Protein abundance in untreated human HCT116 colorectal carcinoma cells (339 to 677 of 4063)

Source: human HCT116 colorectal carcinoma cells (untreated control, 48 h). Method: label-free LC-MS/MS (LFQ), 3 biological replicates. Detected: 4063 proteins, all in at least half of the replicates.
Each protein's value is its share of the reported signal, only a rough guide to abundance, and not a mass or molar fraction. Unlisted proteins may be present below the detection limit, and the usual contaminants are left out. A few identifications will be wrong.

gene_name	description	abundance (%)
RNH1	Ribonuclease inhibitor	0.05
STMN1	Stathmin	0.05
QARS1	Glutamine--tRNA ligase	0.05
G6PD	Glucose-6-phosphate 1-dehydrogenase	0.05
ALDOC	Fructose-bisphosphate aldolase C	0.05
HADHA	Trifunctional enzyme subunit alpha, mitochondrial	0.05
PSMC5	26S proteasome regulatory subunit 8	0.049
COPG1	Coatomer subunit gamma-1	0.049
WDR1	WD repeat-containing protein 1	0.049
RPL31	Large ribosomal subunit protein eL31	0.049
FBL	rRNA 2'-O-methyltransferase fibrillarin	0.048
ALDH18A1	Delta-1-pyrroline-5-carboxylate synthase	0.048
DLD	Dihydrolipoyl dehydrogenase, mitochondrial	0.048
MCM3	DNA replication licensing factor MCM3	0.048
IARS1	Isoleucine--tRNA ligase, cytoplasmic	0.048
RARS1	Arginine--tRNA ligase, cytoplasmic	0.048
MCM5	DNA replication licensing factor MCM5	0.048
RPL14	Large ribosomal subunit protein eL14	0.048
TPM4	Tropomyosin alpha-4 chain	0.048
AK2	Adenylate kinase 2, mitochondrial	0.048
SERBP1	SERPINE1 mRNA-binding protein 1	0.048
TARS1	Threonine--tRNA ligase 1, cytoplasmic	0.048
ATP2A2	Sarcoplasmic/endoplasmic reticulum calcium ATPase 2	0.047
RPL19	Large ribosomal subunit protein eL19	0.047
MACROH2A1	Core histone macro-H2A.1	0.047
GLO1	Lactoylglutathione lyase	0.047
FEN1	Flap endonuclease 1	0.047
PRDX4	Peroxiredoxin-4	0.047
PSMB1	Proteasome subunit beta type-1	0.047
RPS21	Small ribosomal subunit protein eS21	0.047
TBCA	Tubulin-specific chaperone A	0.047
BCCIP	BRCA2 and CDKN1A-interacting protein	0.047
RPS9	Small ribosomal subunit protein uS4	0.047
SEPTIN9	Septin-9	0.046
GARS1	Glycine--tRNA ligase	0.046
ITGB1	Integrin beta-1	0.046
MCM6	DNA replication licensing factor MCM6	0.046
PSMA1	Proteasome subunit alpha type-1	0.046
RPL26	Large ribosomal subunit protein uL24	0.045
HMGA1	High mobility group protein HMG-I/HMG-Y	0.045
S100A4	Protein S100-A4	0.045
RPL27A	Large ribosomal subunit protein uL15	0.045
ST13/ST13P4	Hsc70-interacting protein	0.045
PRPF8	Pre-mRNA-processing-splicing factor 8	0.045
SSRP1	FACT complex subunit SSRP1	0.045
ALYREF	THO complex subunit 4	0.044
CAPRIN1	Caprin-1	0.044
EIF4H	Eukaryotic translation initiation factor 4H	0.044
RPS15A	Small ribosomal subunit protein uS8	0.044
DDB1	DNA damage-binding protein 1	0.044
SRP72	Signal recognition particle subunit SRP72	0.044
SRSF7	Serine/arginine-rich splicing factor 7	0.044
CS	Citrate synthase, mitochondrial	0.043
CKAP4	Cytoskeleton-associated protein 4	0.043
HDLBP	Vigilin	0.043
EIF3G	Eukaryotic translation initiation factor 3 subunit G	0.043
RPL13A	Large ribosomal subunit protein uL13	0.043
GSTO1	Glutathione S-transferase omega-1	0.043
YARS1	Tyrosine--tRNA ligase, cytoplasmic	0.043
CDC37	Hsp90 co-chaperone Cdc37	0.042
FUBP1	Far upstream element-binding protein 1	0.042
PSME1	Proteasome activator complex subunit 1	0.042
CAPNS1	Calpain small subunit 1	0.042
RBMX	RNA-binding motif protein, X chromosome	0.042
TWF2	Twinfilin-2	0.042
PSMD13	26S proteasome non-ATPase regulatory subunit 13	0.042
TXNDC5	Thioredoxin domain-containing protein 5	0.042
RPL28	Large ribosomal subunit protein eL28	0.042
XPO1	Exportin-1	0.042
PSAP	Prosaposin	0.042
TFRC	Transferrin receptor protein 1	0.042
ETFA	Electron transfer flavoprotein subunit alpha, mitochondrial	0.041
SLC25A3	Solute carrier family 25 member 3	0.041
MARS1	Methionine--tRNA ligase, cytoplasmic	0.041
FARSA	Phenylalanine--tRNA ligase alpha subunit	0.041
COPA	Coatomer subunit alpha	0.041
COPZ1	Coatomer subunit zeta-1	0.041
METAP1	Methionine aminopeptidase 1	0.041
COPB1	Coatomer subunit beta	0.041
DBI	Acyl-CoA-binding protein	0.041
DHX15	ATP-dependent RNA helicase DHX15	0.041
ESD	S-formylglutathione hydrolase	0.041
HNRNPA0	Heterogeneous nuclear ribonucleoprotein A0	0.04
SF3B3	Splicing factor 3B subunit 3	0.04
TUBB8	Tubulin beta-8 chain	0.04
CAPZB	F-actin-capping protein subunit beta	0.039
NME1	Nucleoside diphosphate kinase A	0.039
USP5	Ubiquitin carboxyl-terminal hydrolase 5	0.039
PDCD5	Programmed cell death protein 5	0.039
SARS1	Serine--tRNA ligase, cytoplasmic	0.039
ABHD10	Palmitoyl-protein thioesterase ABHD10, mitochondrial	0.039
LAP3	Cytosol aminopeptidase	0.039
GNB2	Guanine nucleotide-binding protein G(I)/G(S)/G(T) subunit beta-2	0.039
MCM2	DNA replication licensing factor MCM2	0.039
GRHPR	Glyoxylate reductase/hydroxypyruvate reductase	0.038
PRPF19	Pre-mRNA-processing factor 19	0.038
GMPS	GMP synthase [glutamine-hydrolyzing]	0.038
EIF5B	Eukaryotic translation initiation factor 5B	0.038
EPCAM	Epithelial cell adhesion molecule	0.038
NAMPT	Nicotinamide phosphoribosyltransferase	0.038
BLVRB	Flavin reductase (NADPH)	0.038
COTL1	Coactosin-like protein	0.038
RAB1A	Ras-related protein Rab-1A	0.038
TUBB4A	Tubulin beta-4A chain	0.038
RPL32	Large ribosomal subunit protein eL32	0.038
ANXA11	Annexin A11	0.038
APRT	Adenine phosphoribosyltransferase	0.037
ETFB	Electron transfer flavoprotein subunit beta	0.037
TPD52L2	Tumor protein D54	0.037
CCAR2	Cell cycle and apoptosis regulator protein 2	0.037
FH	Fumarate hydratase, mitochondrial	0.037
CTNND1	Catenin delta-1	0.037
ADH5	Alcohol dehydrogenase class-3	0.037
PTMA	Prothymosin alpha	0.037
EIF3L	Eukaryotic translation initiation factor 3 subunit L	0.037
FARSB	Phenylalanine--tRNA ligase beta subunit	0.037
JPT1	Jupiter microtubule associated homolog 1	0.037
NOLC1	Nucleolar and coiled-body phosphoprotein 1	0.037
GRPEL1	GrpE protein homolog 1, mitochondrial	0.036
AKR1A1	Aldo-keto reductase family 1 member A1	0.036
AHSA1	Activator of 90 kDa heat shock protein ATPase homolog 1	0.036
SRSF1	Serine/arginine-rich splicing factor 1	0.036
GSR	Glutathione reductase, mitochondrial	0.036
UGDH	UDP-glucose 6-dehydrogenase	0.036
ERH	Enhancer of rudimentary homolog	0.036
UBE2N/UBE2NL	Ubiquitin-conjugating enzyme E2 N	0.035
SEPTIN2	Septin-2	0.035
ISYNA1	Inositol-3-phosphate synthase 1	0.035
PUF60	Poly(U)-binding-splicing factor PUF60	0.035
NOP58	Nucleolar protein 58	0.035
ANXA4	Annexin A4	0.035
LETM1	Mitochondrial proton/calcium exchanger protein	0.035
BANF1	Barrier-to-autointegration factor	0.035
KARS1	Lysine--tRNA ligase	0.035
RAB7A	Ras-related protein Rab-7a	0.035
ALDH1A3	Retinaldehyde dehydrogenase 3	0.035
MT-CO2	Cytochrome c oxidase subunit 2	0.034
PRKCSH	Glucosidase 2 subunit beta	0.034
DNM1L	Dynamin-1-like protein	0.034
EIF3H	Eukaryotic translation initiation factor 3 subunit H	0.034
MYOF	Myoferlin	0.034
EIF3B	Eukaryotic translation initiation factor 3 subunit B	0.034
NOP56	Nucleolar protein 56	0.034
RPL35	Large ribosomal subunit protein uL29	0.034
HARS1	Histidine--tRNA ligase, cytoplasmic	0.034
RSL1D1	Ribosomal L1 domain-containing protein 1	0.034
TMED10	Transmembrane emp24 domain-containing protein 10	0.034
EIF3I	Eukaryotic translation initiation factor 3 subunit I	0.034
ACTR3	Actin-related protein 3	0.034
S100A11	Protein S100-A11	0.033
RPL24	Large ribosomal subunit protein eL24	0.033
DDX17	Probable ATP-dependent RNA helicase DDX17	0.033
KTN1	Kinectin	0.033
HP1BP3	Heterochromatin protein 1-binding protein 3	0.033
PFDN5	Prefoldin subunit 5	0.033
PDLIM5	PDZ and LIM domain protein 5	0.033
CNDP2	Cytosolic non-specific dipeptidase	0.033
NQO1	NAD(P)H dehydrogenase [quinone] 1	0.033
STOML2	Stomatin-like protein 2, mitochondrial	0.033
DCTN2	Dynactin subunit 2	0.033
PSMD7	26S proteasome non-ATPase regulatory subunit 7	0.033
RPL27	Large ribosomal subunit protein eL27	0.033
HDGF	Hepatoma-derived growth factor	0.033
SNRPD1	Small nuclear ribonucleoprotein Sm D1	0.032
RPL22L1	Ribosomal protein eL22-like	0.032
HSPA6/HSPA7	Heat shock 70 kDa protein 6	0.032
MYH10	Myosin-10	0.032
DBN1	Drebrin	0.032
EIF6	Eukaryotic translation initiation factor 6	0.032
FUS	RNA-binding protein FUS	0.032
IGF2BP3	Insulin-like growth factor 2 mRNA-binding protein 3	0.032
CHD4	Chromodomain-helicase-DNA-binding protein 4	0.032
PAK2	Serine/threonine-protein kinase PAK 2	0.032
PYCR1	Pyrroline-5-carboxylate reductase 1, mitochondrial	0.032
HNRNPAB	Heterogeneous nuclear ribonucleoprotein A/B	0.032
PSMD3	26S proteasome non-ATPase regulatory subunit 3	0.032
GNB1	Guanine nucleotide-binding protein G(I)/G(S)/G(T) subunit beta-1	0.032
GLG1	Golgi apparatus protein 1	0.032
SNRPG/SNRPGP15	Small nuclear ribonucleoprotein G	0.032
SF3A1	Splicing factor 3A subunit 1	0.032
CDC42	Cell division control protein 42 homolog	0.031
ECHS1	Enoyl-CoA hydratase, mitochondrial	0.031
LONP1	Lon protease homolog, mitochondrial	0.031
GSPT1	Eukaryotic peptide chain release factor GTP-binding subunit ERF3A	0.031
TOMM70	Mitochondrial import receptor subunit TOM70	0.031
PSMA3	Proteasome subunit alpha type-3	0.031
DDX46	Probable ATP-dependent RNA helicase DDX46	0.031
UQCRC2	Cytochrome b-c1 complex subunit 2, mitochondrial	0.031
NACA	Nascent polypeptide-associated complex subunit alpha, muscle-specific form	0.031
RANGAP1	Ran GTPase-activating protein 1	0.031
HSD17B10	3-hydroxyacyl-CoA dehydrogenase type-2	0.031
MAT2A	S-adenosylmethionine synthase isoform type-2	0.031
PSMA6	Proteasome subunit alpha type-6	0.031
HSD17B4	Peroxisomal multifunctional enzyme type 2	0.031
TUBB3	Tubulin beta-3 chain	0.031
CAPZA1	F-actin-capping protein subunit alpha-1	0.031
THRAP3	Thyroid hormone receptor-associated protein 3	0.031
SKP1	S-phase kinase-associated protein 1	0.031
CD44	CD44 antigen	0.03
JUP	Junction plakoglobin	0.03
CSTB	Cystatin-B	0.03
RPS29	Small ribosomal subunit protein uS14	0.03
ATAD3A	ATPase family AAA domain-containing protein 3A	0.03
ADIRF	Adipogenesis regulatory factor	0.03
ABRACL	Costars family protein ABRACL	0.03
API5	Apoptosis inhibitor 5	0.03
STRAP	Serine-threonine kinase receptor-associated protein	0.03
PYGB	Glycogen phosphorylase, brain form	0.03
RAB11B/RAB11A	Ras-related protein Rab-11B	0.03
HNRNPDL	Heterogeneous nuclear ribonucleoprotein D-like	0.03
ANP32E	Acidic leucine-rich nuclear phosphoprotein 32 family member E	0.03
ACOT7	Cytosolic acyl coenzyme A thioester hydrolase	0.03
RPL15	Large ribosomal subunit protein eL15	0.03
COX4I1	Cytochrome c oxidase subunit 4 isoform 1, mitochondrial	0.03
SNRPD3	Small nuclear ribonucleoprotein Sm D3	0.03
TXNL1	Thioredoxin-like protein 1	0.03
CDK1	Cyclin-dependent kinase 1	0.03
ATP5PO	ATP synthase peripheral stalk subunit OSCP, mitochondrial	0.029
PSME3	Proteasome activator complex subunit 3	0.029
NARS1	Asparagine--tRNA ligase, cytoplasmic	0.029
USO1	General vesicular transport factor p115	0.029
NDUFS1	NADH-ubiquinone oxidoreductase 75 kDa subunit, mitochondrial	0.029
RCC2	Protein RCC2	0.029
DARS1	Aspartate--tRNA ligase, cytoplasmic	0.029
MCMBP	Mini-chromosome maintenance complex-binding protein	0.029
ATP5PD	ATP synthase peripheral stalk subunit d, mitochondrial	0.029
TMSB4X	Thymosin beta-4	0.029
MTHFD2	Bifunctional methylenetetrahydrofolate dehydrogenase/cyclohydrolase, mitochondrial	0.029
ELAVL1	ELAV-like protein 1	0.028
PPM1G	Protein phosphatase 1G	0.028
RPS27L	Ribosomal protein eS27-like	0.028
GYS1	Glycogen [starch] synthase, muscle	0.028
RPL30	Large ribosomal subunit protein eL30	0.028
PMPCA	Mitochondrial-processing peptidase subunit alpha	0.028
PYGL	Glycogen phosphorylase, liver form	0.028
SAFB	Scaffold attachment factor B1	0.028
FDXR	NADPH:adrenodoxin oxidoreductase, mitochondrial	0.028
RPN2	Dolichyl-diphosphooligosaccharide--protein glycosyltransferase subunit 2	0.028
BOLA2	BolA-like protein 2	0.028
RPL36	Large ribosomal subunit protein eL36	0.028
ARCN1	Coatomer subunit delta	0.028
RPL29	Large ribosomal subunit protein eL29	0.028
TTLL12	Tubulin--tyrosine ligase-like protein 12	0.028
EIF3D	Eukaryotic translation initiation factor 3 subunit D	0.028
COMT	Catechol O-methyltransferase	0.028
EIF4G2	Eukaryotic translation initiation factor 4 gamma 2	0.028
ATOX1	Copper transport protein ATOX1	0.028
RFC4	Replication factor C subunit 4	0.027
AIMP1	Aminoacyl tRNA synthase complex-interacting multifunctional protein 1	0.027
ARHGAP18	Rho GTPase-activating protein 18	0.027
TRIM25	E3 ubiquitin/ISG15 ligase TRIM25	0.027
COPS4	COP9 signalosome complex subunit 4	0.027
EIF3F	Eukaryotic translation initiation factor 3 subunit F	0.027
ERP29	Endoplasmic reticulum resident protein 29	0.027
U2AF2	Splicing factor U2AF 65 kDa subunit	0.027
BSG	Basigin	0.027
SRSF2	Serine/arginine-rich splicing factor 2	0.027
GLUD1/GLUD2	Glutamate dehydrogenase 1, mitochondrial	0.027
RANBP2	E3 SUMO-protein ligase RanBP2	0.027
RTCB	RNA-splicing ligase RtcB homolog	0.027
DKC1	H/ACA ribonucleoprotein complex subunit DKC1	0.027
CYRIB	CYFIP-related Rac1 interactor B	0.027
SF1	Splicing factor 1	0.027
SRP68	Signal recognition particle subunit SRP68	0.027
LARS1	Leucine--tRNA ligase, cytoplasmic	0.026
RAB10	Ras-related protein Rab-10	0.026
PPID	Peptidyl-prolyl cis-trans isomerase D	0.026
AK1	Adenylate kinase isoenzyme 1	0.026
MYL12A/MYL12B	Myosin regulatory light chain 12A	0.026
CTNNB1	Catenin beta-1	0.026
SH3BGRL3	SH3 domain-binding glutamic acid-rich-like protein 3	0.026
SUGT1	Protein SGT1 homolog	0.026
GLOD4	Glyoxalase domain-containing protein 4	0.026
WARS1	Tryptophan--tRNA ligase, cytoplasmic	0.026
PRPS1	Ribose-phosphate pyrophosphokinase 1	0.026
BCAP31	B-cell receptor-associated protein 31	0.026
IDH1	Isocitrate dehydrogenase [NADP] cytoplasmic	0.026
RRM1	Ribonucleoside-diphosphate reductase large subunit	0.026
ACADVL	Very long-chain specific acyl-CoA dehydrogenase, mitochondrial	0.026
SNU13	NHP2-like protein 1	0.026
PFAS	Phosphoribosylformylglycinamidine synthase	0.026
RPS23	Small ribosomal subunit protein uS12	0.026
EIF3E	Eukaryotic translation initiation factor 3 subunit E	0.025
SEPTIN11	Septin-11	0.025
SSBP1	Single-stranded DNA-binding protein, mitochondrial	0.025
RPA1	Replication protein A 70 kDa DNA-binding subunit	0.025
ATP6V1A	V-type proton ATPase catalytic subunit A	0.025
CPNE3	Copine-3	0.025
COX5A	Cytochrome c oxidase subunit 5A, mitochondrial	0.025
MAPRE1	Microtubule-associated protein RP/EB family member 1	0.025
TUBA1C	Tubulin alpha-1C chain	0.025
SLC25A10	Mitochondrial dicarboxylate carrier	0.025
USP10	Ubiquitin carboxyl-terminal hydrolase 10	0.025
BZW1	eIF5-mimic protein 2	0.025
CYCS	Cytochrome c	0.025
TNPO1	Transportin-1	0.025
ARF1/ARF3	ADP-ribosylation factor 1	0.025
ADAR	Double-stranded RNA-specific adenosine deaminase	0.025
RBM14	RNA-binding protein 14	0.025
PDCD11	Protein RRP5 homolog	0.025
CAPN2	Calpain-2 catalytic subunit	0.024
PSMA4	Proteasome subunit alpha type-4	0.024
NAP1L4	Nucleosome assembly protein 1-like 4	0.024
USP7	Ubiquitin carboxyl-terminal hydrolase 7	0.024
LGALS3	Galectin-3	0.024
CALM2	Calmodulin	0.024
NAT10	RNA cytidine acetyltransferase	0.024
SUB1	Activated RNA polymerase II transcriptional coactivator p15	0.024
VAPA	Vesicle-associated membrane protein-associated protein A	0.024
LUC7L2	Putative RNA-binding protein Luc7-like 2	0.024
SFXN1	Sideroflexin-1	0.024
DNAJB1	DnaJ homolog subfamily B member 1	0.024
ACSL5	Long-chain-fatty-acid--CoA ligase 5	0.024
GTF2I	General transcription factor II-I	0.024
DCTN1	Dynactin subunit 1	0.024
ADSL	Adenylosuccinate lyase	0.024
RPS15	Small ribosomal subunit protein uS19	0.024
PSMD6	26S proteasome non-ATPase regulatory subunit 6	0.024
TXNRD1	Thioredoxin reductase 1, cytoplasmic	0.024
MYO6	Unconventional myosin-VI	0.024
CAPG	Macrophage-capping protein	0.024
RAP1B/RAP1BL	Ras-related protein Rap-1b	0.024
EDC4	Enhancer of mRNA-decapping protein 4	0.024
NDUFAB1	Acyl carrier protein, mitochondrial	0.024
NAA15	N-alpha-acetyltransferase 15, NatA auxiliary subunit	0.024
DUT	Deoxyuridine 5'-triphosphate nucleotidohydrolase, mitochondrial	0.023
UGGT1	UDP-glucose:glycoprotein glucosyltransferase 1	0.023
BCLAF1	Bcl-2-associated transcription factor 1	0.023
TWF1	Twinfilin-1	0.023
SRSF10	Serine/arginine-rich splicing factor 10	0.023
DNAJA2	DnaJ homolog subfamily A member 2	0.023
HADHB	Trifunctional enzyme subunit beta, mitochondrial	0.023
ACSL3	Fatty acid CoA ligase Acsl3	0.023
PRMT5	Protein arginine N-methyltransferase 5	0.023
GSS	Glutathione synthetase	0.023
ESYT1	Extended synaptotagmin-1	0.023
DLAT	Dihydrolipoyllysine-residue acetyltransferase component of pyruvate dehydrogenase complex, mitochondrial	0.023
ITPRID2	Protein ITPRID2	0.023
MVP	Major vault protein	0.023